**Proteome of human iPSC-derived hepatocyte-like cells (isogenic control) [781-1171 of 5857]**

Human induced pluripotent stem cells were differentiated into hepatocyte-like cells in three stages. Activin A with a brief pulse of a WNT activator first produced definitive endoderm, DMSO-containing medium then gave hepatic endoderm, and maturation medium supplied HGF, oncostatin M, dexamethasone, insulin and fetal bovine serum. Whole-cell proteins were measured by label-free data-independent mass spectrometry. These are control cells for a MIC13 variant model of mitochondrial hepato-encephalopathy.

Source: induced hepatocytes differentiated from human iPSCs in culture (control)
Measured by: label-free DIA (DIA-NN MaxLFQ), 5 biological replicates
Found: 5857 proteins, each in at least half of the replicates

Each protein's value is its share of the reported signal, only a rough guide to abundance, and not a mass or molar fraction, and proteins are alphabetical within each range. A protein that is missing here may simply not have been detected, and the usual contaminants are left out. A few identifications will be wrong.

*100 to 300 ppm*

| gene | protein name |
| --- | --- |
| AASS | Alpha-aminoadipic semialdehyde synthase, mitochondrial |
| ABCB10 | ATP-binding cassette sub-family B member 10, mitochondrial |
| ABCB7 | Iron-sulfur clusters transporter ABCB7, mitochondrial |
| ABCC3 | ATP-binding cassette sub-family C member 3 |
| ABCD3 | ATP-binding cassette sub-family D member 3 |
| ABHD10 | Palmitoyl-protein thioesterase ABHD10, mitochondrial |
| ACADS | Short-chain specific acyl-CoA dehydrogenase, mitochondrial |
| ACADVL | Very long-chain specific acyl-CoA dehydrogenase, mitochondrial |
| ACAT2 | Acetyl-CoA acetyltransferase, cytosolic |
| ACBD3 | Golgi resident protein GCP60 |
| ACLY | ATP-citrate synthase |
| ACOT2 | Acyl-coenzyme A thioesterase 2, mitochondrial |
| ACOX1 | Peroxisomal acyl-coenzyme A oxidase 1 |
| ACSL1 | Long-chain-fatty-acid--CoA ligase 1 |
| ACSL3 | Fatty acid CoA ligase Acsl3 |
| ACSS3 | Acyl-CoA synthetase short-chain family member 3, mitochondrial |
| ACTR1A | Alpha-centractin |
| ACTR3 | Actin-related protein 3 |
| ACY1 | Aminoacylase-1 |
| ADAM9 | Disintegrin and metalloproteinase domain-containing protein 9 |
| ADH5 | Alcohol dehydrogenase class-3 |
| ADPGK | ADP-dependent glucokinase |
| AGMAT | Guanidino acid hydrolase, mitochondrial |
| AGPS | Alkyldihydroxyacetonephosphate synthase, peroxisomal |
| AHCYL1 | S-adenosylhomocysteine hydrolase-like protein 1 |
| AIMP1 | Aminoacyl tRNA synthase complex-interacting multifunctional protein 1 |
| AKR1C2 | Aldo-keto reductase family 1 member C2 |
| AKR1C3 | Aldo-keto reductase family 1 member C3 |
| ALDH3A2 | Aldehyde dehydrogenase family 3 member A2 |
| ALDH4A1 | Delta-1-pyrroline-5-carboxylate dehydrogenase, mitochondrial |
| ALDH5A1 | Succinate-semialdehyde dehydrogenase, mitochondrial |
| ALDH9A1 | 4-trimethylaminobutyraldehyde dehydrogenase |
| ANK3 | Ankyrin-3 |
| ANXA7 | Annexin A7 |
| AP1G2 | AP-1 complex subunit gamma-like 2 |
| AP2A2 | AP-2 complex subunit alpha-2 |
| AP2M1 | AP-2 complex subunit mu |
| AP3D1 | AP-3 complex subunit delta-1 |
| APEX1 | DNA repair nuclease/redox regulator APEX1 |
| APP | Amyloid-beta precursor protein |
| ARFGAP1 | ADP-ribosylation factor GTPase-activating protein 1 |
| ARHGDIA | Rho GDP-dissociation inhibitor 1 |
| ARL8B | ADP-ribosylation factor-like protein 8B |
| ARPC1B | Actin-related protein 2/3 complex subunit 1B |
| ARPC2 | Actin-related protein 2/3 complex subunit 2 |
| ARPC5 | Actin-related protein 2/3 complex subunit 5 |
| ARSA | Arylsulfatase A |
| ATP11A | Phospholipid-transporting ATPase IH |
| ATP5MF | ATP synthase F(0) complex subunit f, mitochondrial |
| ATP6AP1 | V-type proton ATPase subunit S1 |
| ATP6V0D1 | V-type proton ATPase subunit d 1 |
| ATP6V1A | V-type proton ATPase catalytic subunit A |
| B4GALT1 | Beta-1,4-galactosyltransferase 1 |
| BAX | Apoptosis regulator BAX |
| BCAT2 | Branched-chain-amino-acid aminotransferase, mitochondrial |
| BIN1 | Myc box-dependent-interacting protein 1 |
| BLMH | Bleomycin hydrolase |
| C2orf72 | Uncharacterized protein C2orf72 |
| CA4 | Carbonic anhydrase 4 |
| CAPZA2 | F-actin-capping protein subunit alpha-2 |
| CCAR2 | Cell cycle and apoptosis regulator protein 2 |
| CCDC124 | Coiled-coil domain-containing protein 124 |
| CCDC47 | PAT complex subunit CCDC47 |
| CD99 | CD99 antigen |
| CDH2 | Cadherin-2 |
| CGN | Cingulin |
| CHCHD3 | MICOS complex subunit MIC19 |
| CLPX | ATP-dependent clpX-like chaperone, mitochondrial |
| CLU | Clusterin |
| CMAS | N-acylneuraminate cytidylyltransferase |
| CMPK1 | UMP-CMP kinase |
| CNDP2 | Cytosolic non-specific dipeptidase |
| CNN2 | Calponin-2 |
| CNPY3 | Protein canopy homolog 3 |
| COA3 | Cytochrome c oxidase assembly factor 3 homolog, mitochondrial |
| COL4A2 | Collagen alpha-2(IV) chain |
| COLGALT1 | Procollagen galactosyltransferase 1 |
| COTL1 | Coactosin-like protein |
| CPT2 | Carnitine O-palmitoyltransferase 2, mitochondrial |
| CRELD1 | Protein disulfide isomerase CRELD1 |
| CTBP2 | C-terminal-binding protein 2 |
| CYB5R1 | NADH-cytochrome b5 reductase 1 |
| CYCS | Cytochrome c |
| CYFIP1 | Cytoplasmic FMR1-interacting protein 1 |
| DCXR | L-xylulose reductase |
| DDAH2 | Putative hydrolase DDAH2 |
| DDB1 | DNA damage-binding protein 1 |
| DDX1 | ATP-dependent RNA helicase DDX1 |
| DDX23 | Probable ATP-dependent RNA helicase DDX23 |
| DECR2 | Peroxisomal 2,4-dienoyl-CoA reductase [(3E)-enoyl-CoA-producing] |
| DEGS1 | Sphingolipid delta(4)-desaturase DES1 |
| DGAT1 | Diacylglycerol O-acyltransferase 1 |
| DHRS4 | Dehydrogenase/reductase SDR family member 4 |
| DHRS7 | Dehydrogenase/reductase SDR family member 7 |
| DHTKD1 | 2-oxoadipate dehydrogenase complex component E1 |
| DHX15 | ATP-dependent RNA helicase DHX15 |
| DIABLO | Diablo IAP-binding mitochondrial protein |
| DIAPH1 | Protein diaphanous homolog 1 |
| DLG1 | Disks large homolog 1 |
| DPM1 | Dolichol-phosphate mannosyltransferase subunit 1 |
| DPYSL2 | Dihydropyrimidinase-related protein 2 |
| DSTN | Destrin |
| DUOX2 | Dual oxidase 2 |
| DUSP9 | Dual specificity protein phosphatase 9 |
| DYNLRB1 | Dynein light chain roadblock-type 1 |
| ECI1 | Enoyl-CoA delta isomerase 1, mitochondrial |
| EDF1 | Endothelial differentiation-related factor 1 |
| EHD1 | EH domain-containing protein 1 |
| EIF2S1 | Eukaryotic translation initiation factor 2 subunit 1 |
| EIF2S2 | Eukaryotic translation initiation factor 2 subunit 2 |
| EIF2S3 | Eukaryotic translation initiation factor 2 subunit 3 |
| EIF3C | Eukaryotic translation initiation factor 3 subunit C |
| EIF3D | Eukaryotic translation initiation factor 3 subunit D |
| EIF3F | Eukaryotic translation initiation factor 3 subunit F |
| EIF3H | Eukaryotic translation initiation factor 3 subunit H |
| EIF3I | Eukaryotic translation initiation factor 3 subunit I |
| EIF3K | Eukaryotic translation initiation factor 3 subunit K |
| EIF3L | Eukaryotic translation initiation factor 3 subunit L |
| EIF4A2 | Eukaryotic initiation factor 4A-II |
| EIF4A3 | Eukaryotic initiation factor 4A-III |
| EIF4G1 | Eukaryotic translation initiation factor 4 gamma 1 |
| EIF6 | Eukaryotic translation initiation factor 6 |
| ELOC | Elongin-C |
| ENAH | Protein enabled homolog |
| EPB41L3 | Band 4.1-like protein 3 |
| EPRS1 | Bifunctional glutamate/proline--tRNA ligase |
| ERH | Enhancer of rudimentary homolog |
| ETHE1 | Persulfide dioxygenase ETHE1, mitochondrial |
| FABP5 | Fatty acid-binding protein 5 |
| FAF2 | FAS-associated factor 2 |
| FAHD2A | Oxaloacetate tautomerase FAHD2A, mitochondrial |
| FAM136A | Protein FAM136A |
| FAM151A | Protein FAM151A |
| FDX1 | Adrenodoxin, mitochondrial |
| FDXR | NADPH:adrenodoxin oxidoreductase, mitochondrial |
| FKBP10 | Peptidyl-prolyl cis-trans isomerase FKBP10 |
| FKBP2 | Peptidyl-prolyl cis-trans isomerase FKBP2 |
| FKBP3 | Peptidyl-prolyl cis-trans isomerase FKBP3 |
| FKBP8 | Peptidyl-prolyl cis-trans isomerase FKBP8 |
| FTCD | Formimidoyltransferase-cyclodeaminase |
| FUCA1 | Tissue alpha-L-fucosidase |
| G3BP2 | Ras GTPase-activating protein-binding protein 2 |
| G6PD | Glucose-6-phosphate 1-dehydrogenase |
| GARS1 | Glycine--tRNA ligase |
| GCN1 | Stalled ribosome sensor GCN1 |
| GCSH | Glycine cleavage system H protein, mitochondrial |
| GET3 | ATPase GET3 |
| GLS | Glutaminase kidney isoform, mitochondrial |
| GNAS | Guanine nucleotide-binding protein G(s) subunit alpha isoforms short |
| GNB4 | Guanine nucleotide-binding protein subunit beta-4 |
| GOLGB1 | Golgin subfamily B member 1 |
| GOLIM4 | Golgi integral membrane protein 4 |
| GPD2 | Glycerol-3-phosphate dehydrogenase, mitochondrial |
| GPT2 | Alanine aminotransferase 2 |
| GPX4 | Phospholipid hydroperoxide glutathione peroxidase GPX4 |
| GRB2 | Growth factor receptor-bound protein 2 |
| H4C1 | Histone H4 |
| HACL1 | 2-hydroxyacyl-CoA lyase 1 |
| HKDC1 | Hexokinase HKDC1 |
| HLA-A | HLA class I histocompatibility antigen, A alpha chain |
| HLA-H | Putative HLA class I histocompatibility antigen, alpha chain H |
| HM13 | Signal peptide peptidase |
| HMGB2 | High mobility group protein B2 |
| HMGCL | Hydroxymethylglutaryl-CoA lyase, mitochondrial |
| HNRNPUL2 | Heterogeneous nuclear ribonucleoprotein U-like protein 2 |
| HPDL | 4-hydroxyphenylpyruvate dioxygenase-like protein |
| HSPB1 | Heat shock protein beta-1 |
| HTATIP2 | Protein HTATIP2 |
| IDH3B | Isocitrate dehydrogenase [NAD] subunit beta, mitochondrial |
| IGF2BP2 | Insulin-like growth factor 2 mRNA-binding protein 2 |
| IGF2BP3 | Insulin-like growth factor 2 mRNA-binding protein 3 |
| ILF2 | Interleukin enhancer-binding factor 2 |
| IMPDH2 | Inosine-5'-monophosphate dehydrogenase 2 |
| INF2 | Inverted formin-2 |
| IQGAP1 | Ras GTPase-activating-like protein IQGAP1 |
| IQGAP2 | Ras GTPase-activating-like protein IQGAP2 |
| ISOC2 | Isochorismatase domain-containing protein 2 |
| KARS1 | Lysine--tRNA ligase |
| KTN1 | Kinectin |
| LAMP2 | Lysosome-associated membrane glycoprotein 2 |
| LAMTOR1 | Ragulator complex protein LAMTOR1 |
| LAMTOR3 | Ragulator complex protein LAMTOR3 |
| LAP3 | Cytosol aminopeptidase |
| LBR | Delta(14)-sterol reductase LBR |
| LDHA | L-lactate dehydrogenase A chain |
| LETM1 | Mitochondrial proton/calcium exchanger protein |
| LGMN | Legumain |
| LIN7C | Protein lin-7 homolog C |
| LLGL2 | LLGL scribble cell polarity complex component 2 |
| LMCD1 | LIM and cysteine-rich domains protein 1 |
| LMNA | Prelamin-A/C |
| LMNB1 | Lamin-B1 |
| LRBA | Lipopolysaccharide-responsive and beige-like anchor protein |
| LRP2 | Low-density lipoprotein receptor-related protein 2 |
| LRRC1 | Leucine-rich repeat-containing protein 1 |
| LRRC47 | Leucine-rich repeat-containing protein 47 |
| LSS | Lanosterol synthase |
| MAGT1 | Dolichyl-diphosphooligosaccharide--protein glycosyltransferase subunit MAGT1 |
| MANBA | Beta-mannosidase |
| MANF | Mesencephalic astrocyte-derived neurotrophic factor |
| MAOA | Amine oxidase [flavin-containing] A |
| MAP4 | Microtubule-associated protein 4 |
| MAVS | Mitochondrial antiviral-signaling protein |
| MESD | LRP chaperone MESD |
| MFN2 | Mitofusin-2 |
| MGAT2 | Alpha-1,6-mannosyl-glycoprotein 2-beta-N-acetylglucosaminyltransferase |
| MGST2 | Microsomal glutathione S-transferase 2 |
| MMGT1 | ER membrane protein complex subunit 5 |
| MMP14 | Matrix metalloproteinase-14 |
| MRPL1 | Large ribosomal subunit protein uL1m |
| MRPL11 | Large ribosomal subunit protein uL11m |
| MRPL15 | Large ribosomal subunit protein uL15m |
| MRPL22 | Large ribosomal subunit protein uL22m |
| MRPL33 | Large ribosomal subunit protein bL33m |
| MRPL35 | Large ribosomal subunit protein bL35m |
| MRPL37 | Large ribosomal subunit protein mL37 |
| MRPL38 | Large ribosomal subunit protein mL38 |
| MRPL39 | Large ribosomal subunit protein mL39 |
| MRPL41 | Large ribosomal subunit protein mL41 |
| MRPL45 | Large ribosomal subunit protein mL45 |
| MRPL46 | Large ribosomal subunit protein mL46 |
| MRPS11 | Small ribosomal subunit protein uS11m |
| MRPS27 | Small ribosomal subunit protein mS27 |
| MRPS28 | Small ribosomal subunit protein bS1m |
| MRPS30 | Large ribosomal subunit protein mL65 |
| MRPS5 | Small ribosomal subunit protein uS5m |
| MRPS9 | Small ribosomal subunit protein uS9m |
| MTX1 | Metaxin-1 |
| MYL4 | Myosin light chain 4 |
| MYL9 | Myosin regulatory light polypeptide 9 |
| NARS1 | Asparagine--tRNA ligase, cytoplasmic |
| NASP | Nuclear autoantigenic sperm protein |
| NCLN | BOS complex subunit NCLN |
| NDRG1 | Protein NDRG1 |
| NDUFB4 | NADH dehydrogenase [ubiquinone] 1 beta subcomplex subunit 4 |
| NDUFB5 | NADH dehydrogenase [ubiquinone] 1 beta subcomplex subunit 5, mitochondrial |
| NDUFS1 | NADH-ubiquinone oxidoreductase 75 kDa subunit, mitochondrial |
| NDUFS3 | NADH dehydrogenase [ubiquinone] iron-sulfur protein 3, mitochondrial |
| NDUFS6 | NADH dehydrogenase [ubiquinone] iron-sulfur protein 6, mitochondrial |
| NDUFV2 | NADH dehydrogenase [ubiquinone] flavoprotein 2, mitochondrial |
| NECTIN2 | Nectin-2 |
| NIPSNAP2 | Protein NipSnap homolog 2 |
| NNT | NAD(P) transhydrogenase, mitochondrial |
| NOLC1 | Nucleolar and coiled-body phosphoprotein 1 |
| NPLOC4 | Nuclear protein localization protein 4 homolog |
| NPM3 | Nucleoplasmin-3 |
| NRAS | GTPase NRas |
| NSDHL | Sterol-4-alpha-carboxylate 3-dehydrogenase, decarboxylating |
| NSF | Vesicle-fusing ATPase |
| NUP210 | Nuclear pore membrane glycoprotein 210 |
| OCLN | Occludin |
| OTUB1 | Ubiquitin thioesterase OTUB1 |
| OXA1L | Mitochondrial inner membrane protein OXA1L |
| P4HA2 | Prolyl 4-hydroxylase subunit alpha-2 |
| PA2G4 | Proliferation-associated protein 2G4 |
| PABPC4 | Polyadenylate-binding protein 4 |
| PCBP2 | Poly(rC)-binding protein 2 |
| PCCA | Propionyl-CoA carboxylase alpha chain, mitochondrial |
| PDK3 | [Pyruvate dehydrogenase (acetyl-transferring)] kinase isozyme 3, mitochondrial |
| PDLIM5 | PDZ and LIM domain protein 5 |
| PDLIM7 | PDZ and LIM domain protein 7 |
| PEX16 | Peroxisomal membrane protein PEX16 |
| PGM1 | Phosphoglucomutase-1 |
| PGRMC2 | Membrane-associated progesterone receptor component 2 |
| PHF5A | PHD finger-like domain-containing protein 5A |
| PITRM1 | Presequence protease, mitochondrial |
| PKP2 | Plakophilin-2 |
| PLBD2 | Putative phospholipase B-like 2 |
| PLCD1 | 1-phosphatidylinositol 4,5-bisphosphate phosphodiesterase delta-1 |
| PLOD3 | Multifunctional procollagen lysine hydroxylase and glycosyltransferase LH3 |
| POLD1 | DNA polymerase delta catalytic subunit |
| POR | NADPH--cytochrome P450 reductase |
| POTEJ | POTE ankyrin domain family member J |
| PPL | Periplakin |
| PRKAR2A | cAMP-dependent protein kinase type II-alpha regulatory subunit |
| PRRC1 | Protein PRRC1 |
| PRXL2A | Peroxiredoxin-like 2A |
| PSMA2 | Proteasome subunit alpha type-2 |
| PSMA5 | Proteasome subunit alpha type-5 |
| PSMB1 | Proteasome subunit beta type-1 |
| PSMB2 | Proteasome subunit beta type-2 |
| PSMB5 | Proteasome subunit beta type-5 |
| PSMC5 | 26S proteasome regulatory subunit 8 |
| PSMD11 | 26S proteasome non-ATPase regulatory subunit 11 |
| PSMD14 | 26S proteasome non-ATPase regulatory subunit 14 |
| PSMD3 | 26S proteasome non-ATPase regulatory subunit 3 |
| PSMD4 | 26S proteasome non-ATPase regulatory subunit 4 |
| PSMD6 | 26S proteasome non-ATPase regulatory subunit 6 |
| PSMD7 | 26S proteasome non-ATPase regulatory subunit 7 |
| PSPH | Phosphoserine phosphatase |
| PTPN1 | Tyrosine-protein phosphatase non-receptor type 1 |
| PUF60 | Poly(U)-binding-splicing factor PUF60 |
| PYGB | Glycogen phosphorylase, brain form |
| QDPR | Dihydropteridine reductase |
| RAB13 | Ras-related protein Rab-13 |
| RAB17 | Ras-related protein Rab-17 |
| RAB3D | Ras-related protein Rab-3D |
| RAB43 | Ras-related protein Rab-43 |
| RAB5B | Ras-related protein Rab-5B |
| RABAC1 | Prenylated Rab acceptor protein 1 |
| RANBP1 | Ran-specific GTPase-activating protein |
| RAP2B | Ras-related protein Rap-2b |
| RARS1 | Arginine--tRNA ligase, cytoplasmic |
| RBBP7 | Histone-binding protein RBBP7 |
| RBM47 | RNA-binding protein 47 |
| RBMX | RNA-binding motif protein, X chromosome |
| RCC1L | RCC1-like G exchanging factor-like protein |
| RCN2 | Reticulocalbin-2 |
| REEP5 | Receptor expression-enhancing protein 5 |
| RHOG | Rho-related GTP-binding protein RhoG |
| RO60 | RNA-binding protein RO60 |
| RPL36AL | Ribosomal protein eL42-like |
| RPL38 | Large ribosomal subunit protein eL38 |
| RRAS2 | Ras-related protein R-Ras2 |
| S100A6 | Protein S100-A6 |
| SARNP | SAP domain-containing ribonucleoprotein |
| SCAMP3 | Secretory carrier-associated membrane protein 3 |
| SCARB1 | Scavenger receptor class B member 1 |
| SCARB2 | Lysosome membrane protein 2 |
| SEC13 | Protein SEC13 homolog |
| SEC23B | Protein transport protein Sec23B |
| SEC24A | Protein transport protein Sec24A |
| SEC24C | Protein transport protein Sec24C |
| SF3B3 | Splicing factor 3B subunit 3 |
| SH3BGRL3 | SH3 domain-binding glutamic acid-rich-like protein 3 |
| SIAE | Sialate O-acetylesterase |
| SLC19A3 | Thiamine transporter 2 |
| SLC25A16 | Solute carrier family 25 member 16 |
| SLC25A25 | Mitochondrial adenyl nucleotide antiporter SLC25A25 |
| SLC27A2 | Long-chain fatty acid transport protein 2 |
| SLC2A1 | Solute carrier family 2, facilitated glucose transporter member 1 |
| SLC67A1 | Solute carrier family 67 member A1 |
| SLIRP | SRA stem-loop-interacting RNA-binding protein, mitochondrial |
| SNRNP200 | U5 small nuclear ribonucleoprotein 200 kDa helicase |
| SNRPC | U1 small nuclear ribonucleoprotein C |
| SNTB1 | Beta-1-syntrophin |
| SNX3 | Sorting nexin-3 |
| SOD1 | Superoxide dismutase [Cu-Zn] |
| SOD2 | Superoxide dismutase [Mn], mitochondrial |
| SPCS3 | Signal peptidase complex subunit 3 |
| SPTLC1 | Serine palmitoyltransferase 1 |
| SRPRB | Signal recognition particle receptor subunit beta |
| SRRT | Serrate RNA effector molecule homolog |
| SRSF5 | Serine/arginine-rich splicing factor 5 |
| STBD1 | Starch-binding domain-containing protein 1 |
| STOML2 | Stomatin-like protein 2, mitochondrial |
| STT3B | Dolichyl-diphosphooligosaccharide--protein glycosyltransferase subunit STT3B |
| STX12 | Syntaxin-12 |
| STX18 | Syntaxin-18 |
| SUCLA2 | Succinate--CoA ligase [ADP-forming] subunit beta, mitochondrial |
| SUMO1 | Small ubiquitin-related modifier 1 |
| SUMO2 | Small ubiquitin-related modifier 2 |
| SUSD2 | Sushi domain-containing protein 2 |
| TACO1 | Translational activator of cytochrome c oxidase 1 |
| TAGLN2 | Transgelin-2 |
| TBL2 | Transducin beta-like protein 2 |
| TCOF1 | Treacle protein |
| TFRC | Transferrin receptor protein 1 |
| TIAL1 | Nucleolysin TIAR |
| TIMM13 | Mitochondrial import inner membrane translocase subunit Tim13 |
| TIMM50 | Mitochondrial import inner membrane translocase subunit TIM50 |
| TIMM8A | Mitochondrial import inner membrane translocase subunit Tim8 A |
| TIMM9 | Mitochondrial import inner membrane translocase subunit Tim9 |
| TM9SF4 | Transmembrane 9 superfamily member 4 |
| TMCO1 | Calcium load-activated calcium channel |
| TMED2 | Transmembrane emp24 domain-containing protein 2 |
| TMEM33 | Transmembrane protein 33 |
| TMOD3 | Tropomodulin-3 |
| TMX1 | Thioredoxin-related transmembrane protein 1 |
| TMX2 | Thioredoxin-related transmembrane protein 2 |
| TNPO1 | Transportin-1 |
| TOR1AIP2 | Torsin-1A-interacting protein 2 |
| TPD52L2 | Tumor protein D54 |
| TPM3 | Tropomyosin alpha-3 chain |
| TPT1 | Translationally-controlled tumor protein |
| TUBB4A | Tubulin beta-4A chain |
| TXN | Thioredoxin |
| TXNDC12 | Thioredoxin domain-containing protein 12 |
| UBE2I | SUMO-conjugating enzyme UBC9 |
| UBE2N | Ubiquitin-conjugating enzyme E2 N |
| UGP2 | UTP--glucose-1-phosphate uridylyltransferase |
| UTRN | Utrophin |
| VASP | Vasodilator-stimulated phosphoprotein |
| VDAC3 | Non-selective voltage-gated ion channel VDAC3 |
| VPS35 | Vacuolar protein sorting-associated protein 35 |
| VTI1A | Vesicle transport through interaction with t-SNAREs homolog 1A |
| WDR18 | WD repeat-containing protein 18 |
| XPO1 | Exportin-1 |
| YES1 | Tyrosine-protein kinase Yes |
| YIPF6 | Protein YIPF6 |
| YTHDC2 | 3'-5' RNA helicase YTHDC2 |